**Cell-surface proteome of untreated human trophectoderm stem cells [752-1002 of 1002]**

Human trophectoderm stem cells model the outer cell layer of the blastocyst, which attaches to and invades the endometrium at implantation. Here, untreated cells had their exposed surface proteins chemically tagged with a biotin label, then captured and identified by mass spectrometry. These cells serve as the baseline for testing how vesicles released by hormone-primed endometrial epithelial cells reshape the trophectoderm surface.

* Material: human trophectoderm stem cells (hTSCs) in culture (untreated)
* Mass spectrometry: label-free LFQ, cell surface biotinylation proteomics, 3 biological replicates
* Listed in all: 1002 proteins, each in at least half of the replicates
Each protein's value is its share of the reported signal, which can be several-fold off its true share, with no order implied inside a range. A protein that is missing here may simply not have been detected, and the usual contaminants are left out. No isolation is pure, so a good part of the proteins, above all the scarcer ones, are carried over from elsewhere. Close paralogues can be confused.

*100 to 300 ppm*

| gene | protein name |
| --- | --- |
| CAVIN3 | Caveolae-associated protein 3 |
| CBR1 | Carbonyl reductase [NADPH] 1 |
| DCTN1 | Dynactin subunit 1 |
| DDX21 | Nucleolar RNA helicase 2 |
| EIF4G1 | Eukaryotic translation initiation factor 4 gamma 1 |
| LGALS7 | Galectin-7 |
| MYO1B | Unconventional myosin-Ib |
| MYO6 | Unconventional myosin-VI |
| NCAM2 | Neural cell adhesion molecule 2 |
| NUP98 | Nuclear pore complex protein Nup98-Nup96 |
| STRAP | Serine-threonine kinase receptor-associated protein |

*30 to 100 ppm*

| gene | description |
| --- | --- |
| ABCG2 | Broad substrate specificity ATP-binding cassette transporter ABCG2 |
| ACOT7 | Cytosolic acyl coenzyme A thioester hydrolase |
| ACOT9 | Acyl-coenzyme A thioesterase 9, mitochondrial |
| ADD3 | Gamma-adducin |
| ADGRA2 | Adhesion G protein-coupled receptor A2 |
| ADGRE5 | Adhesion G protein-coupled receptor E5 |
| ADH5 | Alcohol dehydrogenase class-3 |
| ADSL | Adenylosuccinate lyase |
| AFG3L2 | Mitochondrial inner membrane m-AAA protease component AFG3L2 |
| AGK | Acylglycerol kinase, mitochondrial |
| AGPS | Alkyldihydroxyacetonephosphate synthase, peroxisomal |
| AKR1A1 | Aldo-keto reductase family 1 member A1 |
| ALDH7A1 | Alpha-aminoadipic semialdehyde dehydrogenase |
| ALDH9A1 | 4-trimethylaminobutyraldehyde dehydrogenase |
| ANO6 | Anoctamin-6 |
| API5 | Apoptosis inhibitor 5 |
| APOOL | MICOS complex subunit MIC27 |
| APRT | Adenine phosphoribosyltransferase |
| ARF6 | ADP-ribosylation factor 6 |
| ARHGAP1 | Rho GTPase-activating protein 1 |
| ARL6IP5 | PRA1 family protein 3 |
| ARPC4 | Actin-related protein 2/3 complex subunit 4 |
| ASCC3 | Activating signal cointegrator 1 complex subunit 3 |
| ATIC | Bifunctional purine biosynthesis protein ATIC |
| ATL3 | Atlastin-3 |
| ATP5MF | ATP synthase F(0) complex subunit f, mitochondrial |
| ATP6V0D1 | V-type proton ATPase subunit d 1 |
| ATXN2 | Ataxin-2 |
| BAG2 | BAG family molecular chaperone regulator 2 |
| BCLAF1 | Bcl-2-associated transcription factor 1 |
| BTN2A1 | Butyrophilin subfamily 2 member A1 |
| BZW2 | eIF5-mimic protein 1 |
| CAMK2B/CAMK2A/CAMK2G/… | Calcium/calmodulin-dependent protein kinase type II subunit beta |
| CAPRIN1 | Caprin-1 |
| CCAR2 | Cell cycle and apoptosis regulator protein 2 |
| CDC42 | Cell division control protein 42 homolog |
| CDC42BPB | Serine/threonine-protein kinase MRCK beta |
| CNN1 | Calponin-1 |
| CNP | 2',3'-cyclic-nucleotide 3'-phosphodiesterase |
| CNTNAP1 | Contactin-associated protein 1 |
| COL4A2 | Collagen alpha-2(IV) chain |
| COPS4 | COP9 signalosome complex subunit 4 |
| CORO1B | Coronin-1B |
| CPOX | Oxygen-dependent coproporphyrinogen-III oxidase, mitochondrial |
| CPT2 | Carnitine O-palmitoyltransferase 2, mitochondrial |
| CRYZ | Quinone oxidoreductase |
| CSDE1 | Cold shock domain-containing protein E1 |
| CUL2 | Cullin-2 |
| CYFIP1/CYFIP2 | Cytoplasmic FMR1-interacting protein 1 |
| DCN | Decorin |
| DCTN2 | Dynactin subunit 2 |
| DDB1 | DNA damage-binding protein 1 |
| EEF1B2 | Elongation factor 1-beta |
| EFHD2 | EF-hand domain-containing protein D2 |
| EIF2AK2 | Interferon-induced, double-stranded RNA-activated protein kinase |
| EIF2S1 | Eukaryotic translation initiation factor 2 subunit 1 |
| ENO2 | Gamma-enolase |
| ESYT2 | Extended synaptotagmin-2 |
| ETFA | Electron transfer flavoprotein subunit alpha, mitochondrial |
| EXOC5 | Exocyst complex component 5 |
| FAM120A | Constitutive coactivator of PPAR-gamma-like protein 1 |
| FARP1 | FERM, ARHGEF and pleckstrin domain-containing protein 1 |
| FARSA | Phenylalanine--tRNA ligase alpha subunit |
| FBLN1 | Fibulin-1 |
| FECH | Ferrochelatase, mitochondrial |
| FUBP3 | Far upstream element-binding protein 3 |
| FYCO1 | FYVE and coiled-coil domain-containing protein 1 |
| G3BP1 | Ras GTPase-activating protein-binding protein 1 |
| GDF15 | Growth/differentiation factor 15 |
| GJA1 | Gap junction alpha-1 protein |
| GLB1 | Beta-galactosidase |
| GLOD4 | Glyoxalase domain-containing protein 4 |
| GLS | Glutaminase kidney isoform, mitochondrial |
| GPX8 | Probable glutathione peroxidase 8 |
| GSPT2 | Eukaryotic peptide chain release factor GTP-binding subunit ERF3B |
| GSTO1 | Glutathione S-transferase omega-1 |
| GTF2I | General transcription factor II-I |
| H2AZ2/H2AZ1 | Histone H2A.V |
| H2BC21/H2BC3/H2BC17/… | Histone H2B type 2-E |
| HARS1 | Histidine--tRNA ligase, cytoplasmic |
| HDGF | Hepatoma-derived growth factor |
| HK2 | Hexokinase-2 |
| HM13 | Signal peptide peptidase |
| HMGB2 | High mobility group protein B2 |
| HSDL2 | Hydroxysteroid dehydrogenase-like protein 2 |
| IDH1 | Isocitrate dehydrogenase [NADP] cytoplasmic |
| IGF2BP1 | Insulin-like growth factor 2 mRNA-binding protein 1 |
| IPO7 | Importin-7 |
| KIRREL1 | Kin of IRRE-like protein 1 |
| LAMA2 | Laminin subunit alpha-2 |
| LAMA4 | Laminin subunit alpha-4 |
| LAP3 | Cytosol aminopeptidase |
| LIN7C/LIN7A | Protein lin-7 homolog C |
| LPCAT1 | Lysophosphatidylcholine acyltransferase 1 |
| LPP | Lipoma-preferred partner |
| LUZP1 | Leucine zipper protein 1 |
| MAN2A1 | Alpha-mannosidase 2 |
| MANBA | Beta-mannosidase |
| MAP1A | Microtubule-associated protein 1A |
| MAPK1 | Mitogen-activated protein kinase 1 |
| MARCKS | Myristoylated alanine-rich C-kinase substrate |
| MAT2B | Methionine adenosyltransferase 2 subunit beta |
| ME2 | NAD-dependent malic enzyme, mitochondrial |
| MESD | LRP chaperone MESD |
| MGST3 | Glutathione S-transferase 3, mitochondrial |
| MOGS | Mannosyl-oligosaccharide glucosidase |
| MRPS15 | Small ribosomal subunit protein uS15m |
| MRTO4 | mRNA turnover protein 4 homolog |
| MTHFD1L | Monofunctional C1-tetrahydrofolate synthase, mitochondrial |
| MYBBP1A | Myb-binding protein 1A |
| NAA15/NAA16 | N-alpha-acetyltransferase 15, NatA auxiliary subunit |
| NANS | N-acetylneuraminate-9-phosphate synthase |
| NAP1L1 | Nucleosome assembly protein 1-like 1 |
| NAP1L4 | Nucleosome assembly protein 1-like 4 |
| NDUFA8 | NADH dehydrogenase [ubiquinone] 1 alpha subcomplex subunit 8 |
| NDUFA9 | NADH dehydrogenase [ubiquinone] 1 alpha subcomplex subunit 9, mitochondrial |
| NDUFB3 | NADH dehydrogenase [ubiquinone] 1 beta subcomplex subunit 3 |
| NDUFS3 | NADH dehydrogenase [ubiquinone] iron-sulfur protein 3, mitochondrial |
| NDUFS7 | NADH dehydrogenase [ubiquinone] iron-sulfur protein 7, mitochondrial |
| NEO1 | Neogenin |
| NID1 | Nidogen-1 |
| NMT1 | Glycylpeptide N-tetradecanoyltransferase 1 |
| NUMB | Protein numb homolog |
| NUP155 | Nuclear pore complex protein Nup155 |
| NUP205 | Nuclear pore complex protein Nup205 |
| OAT | Ornithine aminotransferase, mitochondrial |
| OGDH | 2-oxoglutarate dehydrogenase complex component E1 |
| OPA1 | Dynamin-like GTPase OPA1, mitochondrial |
| OTUB1 | Ubiquitin thioesterase OTUB1 |
| PAFAH1B1 | Platelet-activating factor acetylhydrolase IB subunit beta |
| PAMR1 | Inactive serine protease PAMR1 |
| PCBP1 | Poly(rC)-binding protein 1 |
| PDCD4 | Programmed cell death protein 4 |
| PFKL | ATP-dependent 6-phosphofructokinase, liver type |
| PGM1 | Phosphoglucomutase-1 |
| PGM3 | Phosphoacetylglucosamine mutase |
| PGRMC2 | Membrane-associated progesterone receptor component 2 |
| PKP1 | Plakophilin-1 |
| PLXNA1 | Plexin-A1 |
| PMPCA | Mitochondrial-processing peptidase subunit alpha |
| POFUT2 | GDP-fucose protein O-fucosyltransferase 2 |
| POGLUT3 | Protein O-glucosyltransferase 3 |
| PPA1 | Inorganic pyrophosphatase |
| PPP1CC | Serine/threonine-protein phosphatase PP1-gamma catalytic subunit |
| PPP1R7 | Protein phosphatase 1 regulatory subunit 7 |
| PPP3CA/PPP3CB | Protein phosphatase 3 catalytic subunit alpha |
| PRMT5 | Protein arginine N-methyltransferase 5 |
| PRNP | Major prion protein |
| PSMB3 | Proteasome subunit beta type-3 |
| PSMD1 | 26S proteasome non-ATPase regulatory subunit 1 |
| PSMD3 | 26S proteasome non-ATPase regulatory subunit 3 |
| PTPRF | Receptor-type tyrosine-protein phosphatase F |
| PUM1/PUM2 | Pumilio homolog 1 |
| RAB27B | Ras-related protein Rab-27B |
| RAB32 | Ras-related protein Rab-32 |
| RANGAP1 | Ran GTPase-activating protein 1 |
| RBBP7 | Histone-binding protein RBBP7 |
| RFTN1 | Raftlin |
| RNF213 | E3 ubiquitin-protein ligase RNF213 |
| RO60 | RNA-binding protein RO60 |
| RPL12 | Large ribosomal subunit protein uL11 |
| RPL19 | Large ribosomal subunit protein eL19 |
| RPL24 | Large ribosomal subunit protein eL24 |
| RPL38 | Large ribosomal subunit protein eL38 |
| S100A6 | Protein S100-A6 |
| SCRIB | Protein scribble homolog |
| SCRN1 | Secernin-1 |
| SEC24C | Protein transport protein Sec24C |
| SEMA3C | Semaphorin-3C |
| SERBP1 | SERPINE1 mRNA-binding protein 1 |
| SERPING1 | Plasma protease C1 inhibitor |
| SF3A3 | Splicing factor 3A subunit 3 |
| SF3B3 | Splicing factor 3B subunit 3 |
| SLC16A2 | Monocarboxylate transporter 8 |
| SLC30A7 | Zinc transporter 7 |
| SLC35B2 | Adenosine 3'-phospho 5'-phosphosulfate transporter 1 |
| SLC7A11 | Cystine/glutamate transporter |
| SMCHD1 | Structural maintenance of chromosomes flexible hinge domain-containing protein 1 |
| SNRNP70 | U1 small nuclear ribonucleoprotein 70 kDa |
| SNRPN/SNRPB | Small nuclear ribonucleoprotein-associated protein N |
| SNTB2 | Beta-2-syntrophin |
| SNX6 | Sorting nexin-6 |
| SPCS2 | Signal peptidase complex subunit 2 |
| SPCS3 | Signal peptidase complex subunit 3 |
| SRM | Spermidine synthase |
| SRP68 | Signal recognition particle subunit SRP68 |
| SRP72 | Signal recognition particle subunit SRP72 |
| SRSF6 | Serine/arginine-rich splicing factor 6 |
| SRSF9 | Serine/arginine-rich splicing factor 9 |
| SSB | Lupus La protein |
| SSRP1 | FACT complex subunit SSRP1 |
| ST13/ST13P5/ST13P4 | Hsc70-interacting protein |
| STING1 | Stimulator of interferon genes protein |
| STXBP1 | Syntaxin-binding protein 1 |
| SUB1 | Activated RNA polymerase II transcriptional coactivator p15 |
| SUCLG2 | Succinate--CoA ligase [GDP-forming] subunit beta, mitochondrial |
| SUPT16H | FACT complex subunit SPT16 |
| SVIL | Supervillin |
| SYNCRIP | Heterogeneous nuclear ribonucleoprotein Q |
| TARS1 | Threonine--tRNA ligase 1, cytoplasmic |
| TFPI | Tissue factor pathway inhibitor |
| TGFBR3 | Transforming growth factor beta receptor type 3 |
| TNFRSF10B | Tumor necrosis factor receptor superfamily member 10B |
| TNPO1 | Transportin-1 |
| TOR1AIP1 | Torsin-1A-interacting protein 1 |
| TP53BP1 | TP53-binding protein 1 |
| TWF2 | Twinfilin-2 |
| TXNL1 | Thioredoxin-like protein 1 |
| UACA | Uveal autoantigen with coiled-coil domains and ankyrin repeats |
| UBA2 | SUMO-activating enzyme subunit 2 |
| UBR4 | E3 ubiquitin-protein ligase UBR4 |
| UPF1 | Regulator of nonsense transcripts 1 |
| USP14 | Ubiquitin carboxyl-terminal hydrolase 14 |
| USP5 | Ubiquitin carboxyl-terminal hydrolase 5 |
| VAPA | Vesicle-associated membrane protein-associated protein A |
| VASP | Vasodilator-stimulated phosphoprotein |
| VDAC3 | Non-selective voltage-gated ion channel VDAC3 |
| VPS29 | Vacuolar protein sorting-associated protein 29 |
| VTA1 | Vacuolar protein sorting-associated protein VTA1 homolog |
| YARS1 | Tyrosine--tRNA ligase, cytoplasmic |
| ZYX | Zyxin |

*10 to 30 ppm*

| gene | description |
| --- | --- |
| ABCF1 | ATP-binding cassette sub-family F member 1 |
| AKAP12 | A-kinase anchor protein 12 |
| C1S | Complement C1s subcomponent |
| CCDC80 | Coiled-coil domain-containing protein 80 |
| COG5 | Conserved oligomeric Golgi complex subunit 5 |
| CPPED1 | Serine/threonine-protein phosphatase CPPED1 |
| DNM1L | Dynamin-1-like protein |
| ECM1 | Extracellular matrix protein 1 |
| FAM50A | Protein FAM50A |
| GLRX3 | Glutaredoxin-3 |
| MX1 | Interferon-induced GTP-binding protein Mx1 |
| MYO1E | Unconventional myosin-Ie |
| NDUFA12 | NADH dehydrogenase [ubiquinone] 1 alpha subcomplex subunit 12 |
| PSMD14 | 26S proteasome non-ATPase regulatory subunit 14 |
| PTX3 | Pentraxin-related protein PTX3 |
| RAP1GDS1 | Rap1 GTPase-GDP dissociation stimulator 1 |
| SBDS | Ribosome maturation protein SBDS |
| SQLE | Squalene monooxygenase |

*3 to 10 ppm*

| symbol | name |
| --- | --- |
| NPTX1 | Neuronal pentraxin-1 |